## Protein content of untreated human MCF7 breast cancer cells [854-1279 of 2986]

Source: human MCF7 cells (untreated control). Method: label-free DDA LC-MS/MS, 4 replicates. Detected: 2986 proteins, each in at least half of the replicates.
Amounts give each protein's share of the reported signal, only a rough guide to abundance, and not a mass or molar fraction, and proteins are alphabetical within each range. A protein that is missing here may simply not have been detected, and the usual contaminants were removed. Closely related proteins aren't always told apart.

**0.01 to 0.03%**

| gene | name |
| --- | --- |
| ACAA1 | 3-ketoacyl-CoA thiolase, peroxisomal |
| ACAD9 | Complex I assembly factor ACAD9, mitochondrial |
| ACAT2 | Acetyl-CoA acetyltransferase, cytosolic |
| ACIN1 | Apoptotic chromatin condensation inducer in the nucleus |
| ACP1 | Low molecular weight phosphotyrosine protein phosphatase |
| ACTL6A | Actin-like protein 6A |
| ACTR1A | Alpha-centractin |
| ADK | Adenosine kinase |
| AIMP2 | Aminoacyl tRNA synthase complex-interacting multifunctional protein 2 |
| AKR7A2 | Aflatoxin B1 aldehyde reductase member 2 |
| ALCAM | CD166 antigen |
| ALDH6A1 | Methylmalonate-semialdehyde/malonate-semialdehyde dehydrogenase [acylating], mitochondrial |
| ALDH9A1 | 4-trimethylaminobutyraldehyde dehydrogenase |
| AP1M2 | AP-1 complex subunit mu-2 |
| AP2M1 | AP-2 complex subunit mu |
| ARF4 | ADP-ribosylation factor 4 |
| ARL3 | ADP-ribosylation factor-like protein 3 |
| ARMT1 | Damage-control phosphatase ARMT1 |
| ARPC5 | Actin-related protein 2/3 complex subunit 5 |
| ARPC5L | Actin-related protein 2/3 complex subunit 5-like protein |
| ATP1B1 | Sodium/potassium-transporting ATPase subunit beta-1 |
| ATP5F1C | ATP synthase F(1) complex subunit gamma, mitochondrial |
| ATP5PD | ATP synthase peripheral stalk subunit d, mitochondrial |
| BID | BH3-interacting domain death agonist |
| CAB39 | Calcium-binding protein 39 |
| CAST | Calpastatin |
| CCAR1 | Cell division cycle and apoptosis regulator protein 1 |
| CDV3 | Protein CDV3 homolog |
| CELSR2 | Cadherin EGF LAG seven-pass G-type receptor 2 |
| CHID1 | Chitinase domain-containing protein 1 |
| CHTOP | Chromatin target of PRMT1 protein |
| CLINT1 | Clathrin interactor 1 |
| CLTA | Clathrin light chain A |
| CMAS | N-acylneuraminate cytidylyltransferase |
| CMBL | Carboxymethylenebutenolidase homolog |
| CMPK1 | UMP-CMP kinase |
| COPS4 | COP9 signalosome complex subunit 4 |
| COPS5 | COP9 signalosome complex subunit 5 |
| COPS6 | COP9 signalosome complex subunit 6 |
| COPZ1 | Coatomer subunit zeta-1 |
| COX5B | Cytochrome c oxidase subunit 5B, mitochondrial |
| CPSF7 | Cleavage and polyadenylation specificity factor subunit 7 |
| CRAT | Carnitine O-acetyltransferase |
| CTNND1 | Catenin delta-1 |
| CUL3 | Cullin-3 |
| CYB5A | Cytochrome b5 |
| CYC1 | Cytochrome c1, heme protein, mitochondrial |
| DCTN2 | Dynactin subunit 2 |
| DDRGK1 | DDRGK domain-containing protein 1 |
| DDX27 | Probable ATP-dependent RNA helicase DDX27 |
| DIABLO | Diablo IAP-binding mitochondrial protein |
| DNAJB1 | DnaJ homolog subfamily B member 1 |
| DNAJB11 | DnaJ homolog subfamily B member 11 |
| DPYSL2 | Dihydropyrimidinase-related protein 2 |
| DRG1 | Developmentally-regulated GTP-binding protein 1 |
| EDC4 | Enhancer of mRNA-decapping protein 4 |
| EDF1 | Endothelial differentiation-related factor 1 |
| EEA1 | Early endosome antigen 1 |
| EFHD1 | EF-hand domain-containing protein D1 |
| EIF3K | Eukaryotic translation initiation factor 3 subunit K |
| EIF6 | Eukaryotic translation initiation factor 6 |
| ENOPH1 | Enolase-phosphatase E1 |
| EPB41L1 | Band 4.1-like protein 1 |
| EPCAM | Epithelial cell adhesion molecule |
| ERGIC1 | Endoplasmic reticulum-Golgi intermediate compartment protein 1 |
| ESYT2 | Extended synaptotagmin-2 |
| FAF2 | FAS-associated factor 2 |
| FAM120A | Constitutive coactivator of PPAR-gamma-like protein 1 |
| FARSA | Phenylalanine--tRNA ligase alpha subunit |
| FARSB | Phenylalanine--tRNA ligase beta subunit |
| FIS1 | Mitochondrial fission 1 protein |
| FKBP2 | Peptidyl-prolyl cis-trans isomerase FKBP2 |
| FUCA1 | Tissue alpha-L-fucosidase |
| G3BP2 | Ras GTPase-activating protein-binding protein 2 |
| GAN | Gigaxonin |
| GCN1 | Stalled ribosome sensor GCN1 |
| GCSH | Glycine cleavage system H protein, mitochondrial |
| GFM1 | Elongation factor G, mitochondrial |
| GGCT | Gamma-glutamylcyclotransferase |
| GLG1 | Golgi apparatus protein 1 |
| GLUL | Glutamine synthetase |
| GNAS | Guanine nucleotide-binding protein G(s) subunit alpha isoforms XLas |
| GOT1 | Aspartate aminotransferase, cytoplasmic |
| H2BC21/H2BC3/H2BC17/… | Histone H2B type 2-E |
| HARS1 | Histidine--tRNA ligase, cytoplasmic |
| HAT1 | Histone acetyltransferase type B catalytic subunit |
| HDHD3 | Haloacid dehalogenase-like hydrolase domain-containing protein 3 |
| HEBP1 | Heme-binding protein 1 |
| HEBP2 | Heme-binding protein 2 |
| HIBADH | 3-hydroxyisobutyrate dehydrogenase, mitochondrial |
| HMGN2/HMGN3 | Non-histone chromosomal protein HMG-17 |
| HMOX2 | Heme oxygenase 2 |
| HNRNPH2 | Heterogeneous nuclear ribonucleoprotein H2 |
| HNRNPUL1 | Heterogeneous nuclear ribonucleoprotein U-like protein 1 |
| HP1BP3 | Heterochromatin protein 1-binding protein 3 |
| HSDL2 | Hydroxysteroid dehydrogenase-like protein 2 |
| IDE | Insulin-degrading enzyme |
| IMMT | MICOS complex subunit MIC60 |
| INPP4B | Inositol polyphosphate 4-phosphatase type II |
| IPO4 | Importin-4 |
| ITGA2 | Integrin alpha-2 |
| ITGB1 | Integrin beta-1 |
| JPT1 | Jupiter microtubule associated homolog 1 |
| JPT2 | Jupiter microtubule associated homolog 2 |
| KDM1A | Lysine-specific histone demethylase 1A |
| KPNA4 | Importin subunit alpha-3 |
| LAMP2 | Lysosome-associated membrane glycoprotein 2 |
| LAMTOR1 | Ragulator complex protein LAMTOR1 |
| LCP1 | Plastin-2 |
| LPCAT1 | Lysophosphatidylcholine acyltransferase 1 |
| LRPAP1 | Alpha-2-macroglobulin receptor-associated protein |
| LRRFIP1 | Leucine-rich repeat flightless-interacting protein 1 |
| LSM3 | U6 snRNA-associated Sm-like protein LSm3 |
| LUC7L3 | Luc7-like protein 3 |
| LYAR | Cell growth-regulating nucleolar protein |
| LYPLA2 | Acyl-protein thioesterase 2 |
| MAP4 | Microtubule-associated protein 4 |
| MAPK3 | Mitogen-activated protein kinase 3 |
| MAT2A | S-adenosylmethionine synthase isoform type-2 |
| MLPH | Melanophilin |
| MOGS | Mannosyl-oligosaccharide glucosidase |
| MT-CO2 | Cytochrome c oxidase subunit 2 |
| MTDH | Protein LYRIC |
| MTREX | Exosome RNA helicase MTR4 |
| MUC1 | Mucin-1 |
| MYG1 | MYG1 exonuclease |
| NAGK | N-acetyl-D-glucosamine kinase |
| NDRG1 | Protein NDRG1 |
| NDUFV1 | NADH dehydrogenase [ubiquinone] flavoprotein 1, mitochondrial |
| NOLC1 | Nucleolar and coiled-body phosphoprotein 1 |
| NOP56 | Nucleolar protein 56 |
| NRBP1 | Nuclear receptor-binding protein |
| NSF | Vesicle-fusing ATPase |
| NUDC | Nuclear migration protein nudC |
| OLA1 | Obg-like ATPase 1 |
| PABPN1 | Polyadenylate-binding protein 2 |
| PACSIN2 | Protein kinase C and casein kinase substrate in neurons protein 2 |
| PAFAH1B3 | Platelet-activating factor acetylhydrolase IB subunit alpha1 |
| PCBD1 | Pterin-4-alpha-carbinolamine dehydratase |
| PCYT1A | Choline-phosphate cytidylyltransferase A |
| PGAM5 | Serine/threonine-protein phosphatase PGAM5, mitochondrial |
| PGM3 | Phosphoacetylglucosamine mutase |
| PHPT1 | 14 kDa phosphohistidine phosphatase |
| PICALM | Phosphatidylinositol-binding clathrin assembly protein |
| PKIB | cAMP-dependent protein kinase inhibitor beta |
| PKP3 | Plakophilin-3 |
| PLBD2 | Putative phospholipase B-like 2 |
| PLS1 | Plastin-1 |
| PMPCB | Mitochondrial-processing peptidase subunit beta |
| PNN | Pinin |
| PPP1R12A | Protein phosphatase 1 regulatory subunit 12A |
| PPP2CA | Serine/threonine-protein phosphatase 2A catalytic subunit alpha isoform |
| PPP2R2A | Serine/threonine-protein phosphatase 2A 55 kDa regulatory subunit B alpha isoform |
| PRKACA/PRKACB | cAMP-dependent protein kinase catalytic subunit alpha |
| PRPF4 | U4/U6 small nuclear ribonucleoprotein Prp4 |
| PRPF40A | Pre-mRNA-processing factor 40 homolog A |
| PTPN11 | Tyrosine-protein phosphatase non-receptor type 11 |
| PTRH2 | Peptidyl-tRNA hydrolase 2, mitochondrial |
| PYCR1 | Pyrroline-5-carboxylate reductase 1, mitochondrial |
| PYM1 | Partner of Y14 and mago |
| RAB10 | Ras-related protein Rab-10 |
| RAB21 | Ras-related protein Rab-21 |
| RAC1/RAC3/RAC2 | Ras-related C3 botulinum toxin substrate 1 |
| RALY | RNA-binding protein Raly |
| RANGAP1 | Ran GTPase-activating protein 1 |
| RBM12 | RNA-binding protein 12 |
| REEP5 | Receptor expression-enhancing protein 5 |
| RNH1 | Ribonuclease inhibitor |
| RNPEP | Aminopeptidase B |
| RNPS1 | RNA-binding protein with serine-rich domain 1 |
| RPA1 | Replication protein A 70 kDa DNA-binding subunit |
| RPA2 | Replication protein A 32 kDa subunit |
| RPA3 | Replication protein A 14 kDa subunit |
| RPL10 | Large ribosomal subunit protein uL16 |
| RPL18A | Large ribosomal subunit protein eL20 |
| RPL22 | Large ribosomal subunit protein eL22 |
| RPL23 | Large ribosomal subunit protein uL14 |
| RPL26 | Large ribosomal subunit protein uL24 |
| RPL28 | Large ribosomal subunit protein eL28 |
| RPL29 | Large ribosomal subunit protein eL29 |
| RPL35 | Large ribosomal subunit protein uL29 |
| RPRD1B | Regulation of nuclear pre-mRNA domain-containing protein 1B |
| RPS27 | Small ribosomal subunit protein eS27 |
| RPS28 | Small ribosomal subunit protein eS28 |
| RPS6 | Small ribosomal subunit protein eS6 |
| SARNP | SAP domain-containing ribonucleoprotein |
| SART3 | Spliceosome associated factor 3, U4/U6 recycling protein |
| SCP2 | Sterol carrier protein 2 |
| SCRN1 | Secernin-1 |
| SDHB | Succinate dehydrogenase [ubiquinone] iron-sulfur subunit, mitochondrial |
| SF3B4 | Splicing factor 3B subunit 4 |
| SF3B6 | Splicing factor 3B subunit 6 |
| SH3BGRL3 | SH3 domain-binding glutamic acid-rich-like protein 3 |
| SLC25A3 | Solute carrier family 25 member 3 |
| SMU1 | WD40 repeat-containing protein SMU1 |
| SNRPB2 | U2 small nuclear ribonucleoprotein B'' |
| SNRPF | Small nuclear ribonucleoprotein F |
| SOD1 | Superoxide dismutase [Cu-Zn] |
| SORD | Sorbitol dehydrogenase |
| SRSF7 | Serine/arginine-rich splicing factor 7 |
| SSR1 | Translocon-associated protein subunit alpha |
| SSR4 | Translocon-associated protein subunit delta |
| STAU1 | Double-stranded RNA-binding protein Staufen homolog 1 |
| STOML2 | Stomatin-like protein 2, mitochondrial |
| STUB1 | E3 ubiquitin-protein ligase CHIP |
| SUMO1/SUMO1P1 | Small ubiquitin-related modifier 1 |
| SUPT5H | Transcription elongation factor SPT5 |
| SYNE1 | Nesprin-1 |
| SYTL2 | Synaptotagmin-like protein 2 |
| TCERG1 | Transcription elongation regulator 1 |
| TFAM | Transcription factor A, mitochondrial |
| TNKS1BP1 | 182 kDa tankyrase-1-binding protein |
| TOMM22 | Mitochondrial import receptor subunit TOM22 homolog |
| TOMM40 | Mitochondrial import receptor subunit TOM40 homolog |
| TPP2 | Tripeptidyl-peptidase 2 |
| TRIM33 | E3 ubiquitin-protein ligase TRIM33 |
| TXN2 | Thioredoxin, mitochondrial |
| U2SURP | U2 snRNP-associated SURP motif-containing protein |
| UBAP2L | Ubiquitin-associated protein 2-like |
| UBE2K | Ubiquitin-conjugating enzyme E2 K |
| UFM1 | Ubiquitin-fold modifier 1 |
| UQCRFS1/UQCRFS1P1 | Cytochrome b-c1 complex subunit Rieske, mitochondrial |
| VTA1 | Vacuolar protein sorting-associated protein VTA1 homolog |
| XPO1 | Exportin-1 |
| ZNF185 | Zinc finger protein 185 |

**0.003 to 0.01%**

| gene | protein name |
| --- | --- |
| ABCE1 | ATP-binding cassette sub-family E member 1 |
| ABHD10 | Palmitoyl-protein thioesterase ABHD10, mitochondrial |
| ACO1 | Cytoplasmic aconitate hydratase |
| ACOT7 | Cytosolic acyl coenzyme A thioester hydrolase |
| ACTR1B | Beta-centractin |
| AIMP1 | Aminoacyl tRNA synthase complex-interacting multifunctional protein 1 |
| AKR1A1 | Aldo-keto reductase family 1 member A1 |
| AKR1C2 | Aldo-keto reductase family 1 member C2 |
| AKT1 | RAC-alpha serine/threonine-protein kinase |
| ALDH16A1 | Aldehyde dehydrogenase family 16 member A1 |
| ALDH7A1 | Alpha-aminoadipic semialdehyde dehydrogenase |
| ANP32E | Acidic leucine-rich nuclear phosphoprotein 32 family member E |
| ANXA1 | Annexin A1 |
| AP2A2 | AP-2 complex subunit alpha-2 |
| AP2S1 | AP-2 complex subunit sigma |
| ARF6 | ADP-ribosylation factor 6 |
| ARFIP1 | Arfaptin-1 |
| ARL1 | ADP-ribosylation factor-like protein 1 |
| ARL6IP1 | ADP-ribosylation factor-like protein 6-interacting protein 1 |
| ASNS | Asparagine synthetase [glutamine-hydrolyzing] |
| ATP1B3 | Sodium/potassium-transporting ATPase subunit beta-3 |
| ATP2A3 | Sarcoplasmic/endoplasmic reticulum calcium ATPase 3 |
| ATP5PB | ATP synthase peripheral stalk subunit b, mitochondrial |
| ATXN2L | Ataxin-2-like protein |
| BLVRA | Biliverdin reductase A |
| BPNT1 | 3'(2'),5'-bisphosphate nucleotidase 1 |
| BUD31 | Protein BUD31 homolog |
| BZW2 | eIF5-mimic protein 1 |
| C8orf82 | UPF0598 protein C8orf82 |
| CARHSP1 | Calcium-regulated heat-stable protein 1 |
| CBX1 | Chromobox protein homolog 1 |
| CCDC124 | Coiled-coil domain-containing protein 124 |
| CHLSN | Protein cholesin |
| CHMP1A | Charged multivesicular body protein 1a |
| CHMP4B | Charged multivesicular body protein 4b |
| CLIC3 | Chloride intracellular channel protein 3 |
| CLIC4 | Chloride intracellular channel protein 4 |
| CLPP | ATP-dependent Clp protease proteolytic subunit, mitochondrial |
| CLTB | Clathrin light chain B |
| COPS2 | COP9 signalosome complex subunit 2 |
| COPS3 | COP9 signalosome complex subunit 3 |
| CORO7 | Coronin-7 |
| COX6C | Cytochrome c oxidase subunit 6C |
| CPOX | Oxygen-dependent coproporphyrinogen-III oxidase, mitochondrial |
| CREG1 | Protein CREG1 |
| CROCC | Rootletin |
| CSNK2B | Casein kinase II subunit beta |
| DAD1 | Dolichyl-diphosphooligosaccharide--protein glycosyltransferase subunit DAD1 |
| DARS2 | Aspartate--tRNA ligase, mitochondrial |
| DDX39A | ATP-dependent RNA helicase DDX39A |
| DHRS2 | Dehydrogenase/reductase SDR family member 2, mitochondrial |
| DLAT | Dihydrolipoyllysine-residue acetyltransferase component of pyruvate dehydrogenase complex, mitochondrial |
| DLG1 | Disks large homolog 1 |
| DNAJA3 | DnaJ homolog subfamily A member 3, mitochondrial |
| DNAJC3 | DnaJ homolog subfamily C member 3 |
| DNPH1 | 5-hydroxymethyl-dUMP N-hydrolase |
| DTYMK | Thymidylate kinase |
| DYNC1I2 | Cytoplasmic dynein 1 intermediate chain 2 |
| EIF2A | Eukaryotic translation initiation factor 2A |
| EIF3G | Eukaryotic translation initiation factor 3 subunit G |
| EIF3J | Eukaryotic translation initiation factor 3 subunit J |
| EIF4G2 | Eukaryotic translation initiation factor 4 gamma 2 |
| ELAC2 | Zinc phosphodiesterase ELAC protein 2 |
| ELAPOR1 | Endosome/lysosome-associated apoptosis and autophagy regulator 1 |
| FKBP15 | FK506-binding protein 15 |
| FUCA2 | Plasma alpha-L-fucosidase |
| GIPC1 | PDZ domain-containing protein GIPC1 |
| GMFB | Glia maturation factor beta |
| GNB1 | Guanine nucleotide-binding protein G(I)/G(S)/G(T) subunit beta-1 |
| GOLM1 | Golgi membrane protein 1 |
| GORASP2 | Golgi reassembly-stacking protein 2 |
| GPD1L | Glycerol-3-phosphate dehydrogenase 1-like protein |
| GRSF1 | G-rich sequence factor 1 |
| GTPBP4 | GTP-binding protein 4 |
| GUK1 | Guanylate kinase |
| H1-3 | Histone H1.3 |
| HAGH | Hydroxyacylglutathione hydrolase, mitochondrial |
| HIBCH | 3-hydroxyisobutyryl-CoA hydrolase, mitochondrial |
| HNRNPLL | Heterogeneous nuclear ribonucleoprotein L-like |
| HSBP1 | Heat shock factor-binding protein 1 |
| HTATIP2 | Protein HTATIP2 |
| HTATSF1 | 17S U2 SnRNP complex component HTATSF1 |
| IMUP | Immortalization up-regulated protein |
| KPNA3 | Importin subunit alpha-4 |
| LAD1 | Ladinin-1 |
| LARP1 | La-related protein 1 |
| LGALS3BP | Galectin-3-binding protein |
| LSM6 | U6 snRNA-associated Sm-like protein LSm6 |
| LYPLA1 | Acyl-protein thioesterase 1 |
| MACROH2A1 | Core histone macro-H2A.1 |
| MAVS | Mitochondrial antiviral-signaling protein |
| MIF | Macrophage migration inhibitory factor |
| MMUT | Methylmalonyl-CoA mutase, mitochondrial |
| MOB1A/MOB1B | MOB kinase activator 1A |
| MRPL12 | Large ribosomal subunit protein bL12m |
| MRRF | Ribosome-recycling factor, mitochondrial |
| NAXE | NAD(P)H-hydrate epimerase |
| NCKAP1 | Nck-associated protein 1 |
| NDUFS2 | NADH dehydrogenase [ubiquinone] iron-sulfur protein 2, mitochondrial |
| NELFA | Negative elongation factor A |
| NHERF2 | Na(+)/H(+) exchange regulatory cofactor NHE-RF2 |
| NOMO1 | BOS complex subunit NOMO1 |
| NOP10 | H/ACA ribonucleoprotein complex subunit 3 |
| NOP2 | 28S rRNA (cytosine(4447)-C(5))-methyltransferase |
| NPM3 | Nucleoplasmin-3 |
| NSDHL | Sterol-4-alpha-carboxylate 3-dehydrogenase, decarboxylating |
| NUDT5 | ADP-sugar pyrophosphatase |
| PAXX | Protein PAXX |
| PBDC1 | Protein PBDC1 |
| PC | Pyruvate carboxylase, mitochondrial |
| PDXDC1 | Pyridoxal-dependent decarboxylase domain-containing protein 1 |
| PDZK1/PDZK1P1 | Na(+)/H(+) exchange regulatory cofactor NHE-RF3 |
| PEA15 | Astrocytic phosphoprotein PEA-15 |
| PELP1 | Proline-, glutamic acid- and leucine-rich protein 1 |
| PFDN2 | Prefoldin subunit 2 |
| PFKP | ATP-dependent 6-phosphofructokinase, platelet type |
| PGRMC1 | Membrane-associated progesterone receptor component 1 |
| PNPO | Pyridoxine-5'-phosphate oxidase |
| PNPT1 | Polyribonucleotide nucleotidyltransferase 1, mitochondrial |
| POLR2H | DNA-directed RNA polymerases I, II, and III subunit RPABC3 |
| PPP1CB | Serine/threonine-protein phosphatase PP1-beta catalytic subunit |
| PPP1R14B | Protein phosphatase 1 regulatory subunit 14B |
| PPP1R2/PPP1R2B | Protein phosphatase inhibitor 2 |
| PREP | Prolyl endopeptidase |
| PRKAR2A | cAMP-dependent protein kinase type II-alpha regulatory subunit |
| PRPF6 | Pre-mRNA-processing factor 6 |
| PRPS2 | Ribose-phosphate pyrophosphokinase 2 |
| PRXL2A | Peroxiredoxin-like 2A |
| PSMD14 | 26S proteasome non-ATPase regulatory subunit 14 |
| PSME3 | Proteasome activator complex subunit 3 |
| PTGES2 | Prostaglandin E synthase 2 |
| PTMS | Parathymosin |
| PUS7 | Pseudouridylate synthase 7 homolog |
| RAB5B | Ras-related protein Rab-5B |
| RAD23A | UV excision repair protein RAD23 homolog A |
| RAD50 | DNA repair protein RAD50 |
| RANBP2 | E3 SUMO-protein ligase RanBP2 |
| RBM14 | RNA-binding protein 14 |
| RBM4/RBM4B | RNA-binding protein 4 |
| RECQL | ATP-dependent DNA helicase Q1 |
| RHOC | Rho-related GTP-binding protein RhoC |
| RIDA | 2-iminobutanoate/2-iminopropanoate deaminase |
| RNASET2 | Ribonuclease T2 |
| RPE | Ribulose-phosphate 3-epimerase |
| RPL24 | Large ribosomal subunit protein eL24 |
| RPL38 | Large ribosomal subunit protein eL38 |
| RPS11 | Small ribosomal subunit protein uS17 |
| RPS23 | Small ribosomal subunit protein uS12 |
| SDSL | Serine dehydratase-like |
| SEC23A | Protein transport protein Sec23A |
| SEPTIN8 | Septin-8 |
| SF3B5 | Splicing factor 3B subunit 5 |
| SGTA | Small glutamine-rich tetratricopeptide repeat-containing protein alpha |
| SHMT1 | Serine hydroxymethyltransferase, cytosolic |
| SLC25A13 | Electrogenic aspartate/glutamate antiporter SLC25A13, mitochondrial |
| SLIRP | SRA stem-loop-interacting RNA-binding protein, mitochondrial |
| SMAP | Small acidic protein |
| SMARCA2 | SWI/SNF-related matrix-associated actin-dependent regulator of chromatin subfamily A member 2 |
| SNX3 | Sorting nexin-3 |
| SRM | Spermidine synthase |
| SRP14 | Signal recognition particle 14 kDa protein |
| SRP68 | Signal recognition particle subunit SRP68 |
| SRP72 | Signal recognition particle subunit SRP72 |
| SRP9 | Signal recognition particle 9 kDa protein |
| SRRM1 | Serine/arginine repetitive matrix protein 1 |
| SRSF5 | Serine/arginine-rich splicing factor 5 |
| SSH3 | Protein phosphatase Slingshot homolog 3 |
| STMN1 | Stathmin |
| STXBP3 | Syntaxin-binding protein 3 |
| SUGT1 | Protein SGT1 homolog |
| SURF4 | Surfeit locus protein 4 |
| SYPL1 | Synaptophysin-like protein 1 |
| TACSTD2 | Tumor-associated calcium signal transducer 2 |
| TBL2 | Transducin beta-like protein 2 |
| TCEA1 | Transcription elongation factor A protein 1 |
| TCOF1 | Treacle protein |
| TIMM13 | Mitochondrial import inner membrane translocase subunit Tim13 |
| TMA7/TMA7B | Translation machinery-associated protein 7 |
| TMEM109 | Voltage-gated monoatomic cation channel TMEM109 |
| TMEM205 | Transmembrane protein 205 |
| TOMM20 | Mitochondrial import receptor subunit TOM20 homolog |
| TOMM70 | Mitochondrial import receptor subunit TOM70 |
| TOR1AIP1 | Torsin-1A-interacting protein 1 |
| TPBG | Trophoblast glycoprotein |
| TPP1 | Tripeptidyl-peptidase 1 |
| TRIP6 | Thyroid receptor-interacting protein 6 |
| TRNT1 | CCA tRNA nucleotidyltransferase 1, mitochondrial |
| TSNAX | Translin-associated protein X |
| TTLL12 | Tubulin--tyrosine ligase-like protein 12 |
| TUBB3 | Tubulin beta-3 chain |
| TXNDC12 | Thioredoxin domain-containing protein 12 |
| TXNDC17 | Thioredoxin domain-containing protein 17 |
| UBE2D3 | Ubiquitin-conjugating enzyme E2 D3 |
| UFL1 | E3 UFM1-protein ligase 1 |
| UMPS | Uridine 5'-monophosphate synthase |
| UNC45A | Protein unc-45 homolog A |
| UQCR10 | Cytochrome b-c1 complex subunit 9 |
| WBP11 | WW domain-binding protein 11 |
| WDR12 | Ribosome biogenesis protein WDR12 |
| WDR77 | Methylosome protein WDR77 |
| ZYX | Zyxin |